# Samd1, Sterile alpha motif domain-containing protein 1 in Mus musculus [D3YXK1]

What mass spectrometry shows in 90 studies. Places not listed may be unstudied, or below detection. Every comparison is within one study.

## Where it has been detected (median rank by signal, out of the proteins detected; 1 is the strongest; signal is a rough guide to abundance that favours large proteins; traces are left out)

induced regulatory T cells [rank 950 of 3800 (1 study)]
lung tumor [rank 2000 of 4400 (1 study)]
activated CD4+ T cells [rank 2400 of 4800 (1 study)]
cortical neurons [rank 3000 of 6900 (1 study)]
MutuDC cells [rank 3000 of 6400 (1 study)]
glomerulus [rank 2900 of 6200 (2 studies, 2800 to 3100)]
embryonic stem cells [rank 2900 of 6100 (11 studies, middle half 2800 to 3200)]
Th17 cells [rank 3000 of 6000 (1 study)]
head [rank 3000 of 5800 (1 study)]
MEF cells [rank 2900 of 5100 (1 study)]
mini-oocytes [rank 3200 of 6000 (1 study)]
embryo [rank 3100 of 5700 (1 study)]
naive CD4+ T cells [rank 2700 of 3800 (1 study)]
CD8+ T cells [rank 3800 of 7100 (7 studies, 3500 to 4900)]
CD4+ T cells [rank 3800 of 7200 (4 studies, 3500 to 4700)]
spermatogonia [rank 3100 of 4600 (1 study)]
Hepa 1-6 cells [rank 4100 of 7800 (1 study)]
NIH-3T3 cells [rank 3700 of 6200 (2 studies, 3400 to 3900)]
γδT17 cells [rank 3600 of 6100 (1 study)]
pluripotent stem cells [rank 3900 of 7000 (1 study)]
lung adenocarcinoma cells [rank 3600 of 5500 (1 study)]
J774A.1 cells [rank 3700 of 5900 (1 study)]
somites [rank 4300 of 7800 (1 study)]
bone marrow inflammatory monocytes [rank 4000 of 6700 (1 study)]
kidney [rank 4100 of 6800 (1 study)]
BMA3.1A7 cells [rank 3700 of 5500 (1 study)]
T cells [rank 4100 of 6800 (2 studies, 3100 to 5200)]
RAW264.7 cells [rank 4000 of 6200 (1 study)]
thymus [rank 4600 of 7900 (2 studies, 3900 to 5200)]
E0771 cells [rank 4000 of 6000 (1 study)]
testis [rank 4900 of 8900 (2 studies, 4000 to 5700)]
microglia [rank 4300 of 7000 (1 study)]
embryonic fibroblasts [rank 4500 of 7700 (2 studies, 3800 to 5300)]
mast cells [rank 4200 of 6600 (1 study)]
B cells [rank 4500 of 7500 (1 study)]
Neuro-2a cells [rank 4400 of 7200 (2 studies, 4200 to 4700)]
hematopoietic progenitor cells [rank 4300 of 6600 (1 study)]
hepatoma cells [rank 5000 of 8600 (1 study)]
lymph node T cells [rank 4500 of 7000 (1 study)]
anterior presomitic mesoderm [rank 4800 of 7800 (1 study)]
posterior presomitic mesoderm [rank 4800 of 7800 (1 study)]
muscle stem cells [rank 4600 of 6900 (1 study)]
immortalized bone marrow-derived macrophages [rank 4400 of 6300 (1 study)]
primary neurons [rank 5300 of 9200 (1 study)]
bone marrow-derived macrophages [rank 5000 of 7800 (3 studies, 4200 to 5500)]
Th2 cells [rank 4800 of 7100 (1 study)]
IMG microglial cells [rank 5200 of 8100 (1 study)]
blood progenitor cells [rank 5500 of 8300 (1 study)]
striatum [rank 6000 of 8800 (1 study)]
spleen [rank 6100 of 8800 (2 studies, 5900 to 6300)]
brain [rank 6800 of 9900 (1 study)]

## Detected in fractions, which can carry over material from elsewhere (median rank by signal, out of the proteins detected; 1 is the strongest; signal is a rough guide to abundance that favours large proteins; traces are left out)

embryonic stem cells, chromatin [rank 750 of 4200 (3 studies, 730 to 2200)]
C2C12 cells, nucleus [rank 960 of 5800 (1 study)]
pluripotent stem cells, chromatin [rank 1200 of 5600 (1 study)]
embryonic stem cells, nucleus [rank 1800 of 6700 (1 study)]

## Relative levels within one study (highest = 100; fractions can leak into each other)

fractions of neural stem cells: nucleus 100, whole 42, cytosol 20

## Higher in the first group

activated vs naive, in primary B cells from mouse lymph nodes: 2.2× (n=3)
anti-CD40 + IL-4 (40 h) vs naive, in B cells purified from lymph nodes of adult C57BL/6 mice: 2.1× (n=3)
Acly shRNA knockdown vs control, in mouse C3H10T1/2 cells: 1.6× (n=3)
2i + LIF medium vs serum + LIF medium, in chromatin purified by SPACE from 46C mouse embryonic stem cells: 1.7× (n=2)
120 h vs 0 h, in mouse embryonic stem cell-derived gastruloids: 1.7× (n=3)
Ndufs4 knockout vs non-targeting control, in allograft tumors of mouse melanoma cells grown in C57BL/6 mice: 1.3× (n=4)

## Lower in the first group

CD3/CD28 activation for 24 h vs non-stimulated, empty vector, in primary CD4+ T cells from mice transduced with an empty vector: 2.1× (n=4)
CD3/CD28 activation for 48 h vs non-stimulated, empty vector, in primary CD4+ T cells from mice transduced with an empty vector: 3.1× (n=4)
DSS colitis day 10 vs healthy, in decellularized extracellular matrix of colon from mice: 2.8× (n=5)
DSS colitis day 38 vs healthy, in decellularized extracellular matrix of colon from mice: 2.8× (n=5)
wild-type C. rodentium-attached cells (6 dpi) vs uninfected, in EpCAM+ colonic epithelial cells sorted from distal colon of C57BL/6 mice: 1.6× (n=3)
CRM12 C. rodentium-attached cells (6 dpi) vs uninfected, in EpCAM+ colonic epithelial cells sorted from distal colon of C57BL/6 mice: 1.6× (n=3)
IgE, IL-4 and IL-33 vs untreated, in cultured primary mouse mast cells: 1.7× (n=4)
CpG vs mock, in MutuDC dendritic cell line from mouse: 1.6× (n=3)
IFN-γ activation vs resting, in phagosomes isolated from RAW264.7 mouse macrophages: 3.9× (n=3)
LPS vs untreated, in ROSA control knockout cells, in RAW264.7-Dox-Cas9 mouse macrophage cells with Cas9 induced by doxycycline: 2.5× (n=3)
imiquimod with vehicle gel vs vehicle gel only, in back skin of adult mice: 1.6× (n=6)
zygotene vs leptotene spermatocytes, in sorted male germ cells from mouse testis: 1.8× (n=3)
early pachytene vs zygotene spermatocytes, in sorted male germ cells from mouse testis: 2.7× (n=3)

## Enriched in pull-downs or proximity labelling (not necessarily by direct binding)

HA-IKZF1 wild-type pull-down vs control cells pull-down, in anti-HA pull-downs from mouse B3 pre-B cells: quantified only in IKZF1 wild type (n=3)
CBX7 reader-BASU pull-down vs nuclear BASU alone, in streptavidin pull-downs of nuclear lysates from mouse embryonic stem cells expressing BASU-tagged constructs: 2.3× (n=4)
CBX7-TAF3 dual reader-BASU pull-down vs nuclear BASU alone, in streptavidin pull-downs of nuclear lysates from mouse embryonic stem cells expressing BASU-tagged constructs: 5.4× (n=4)
TAF3 reader-BASU pull-down vs nuclear BASU alone, in streptavidin pull-downs of nuclear lysates from mouse embryonic stem cells expressing BASU-tagged constructs: 9.4× (n=4)
BirA*-LSD1 pull-down vs BirA*-NLS, before retinoic acid, in streptavidin pull-downs from mouse embryonic stem cells stably expressing BirA* fusion proteins: 19× (n=4)
BirA*-LSD1 pull-down vs BirA*-NLS, retinoic acid for 24 h, in streptavidin pull-downs from mouse embryonic stem cells stably expressing BirA* fusion proteins: 22× (n=4)

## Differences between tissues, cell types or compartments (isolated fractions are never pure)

nucleus vs whole cell input, in mouse neural stem cells: 2.3× higher (n=4)
nucleus vs cytosol, in mouse neural stem cells: 5× higher (n=4)

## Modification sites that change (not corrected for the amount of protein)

S150 phosphorylation (D3YXK1): ruxolitinib and EPO vs EPO alone, wild-type JAK2, in mouse Ba/F3 pro-B cells expressing JAK2: 1.6× lower (n=4)
S150 phosphorylation (D3YXK1): day 3 vs day 1 after plating, Erk1 R84H, in mouse NIH3T3 cell clones stably expressing human Erk1: 2.1× lower (n=3)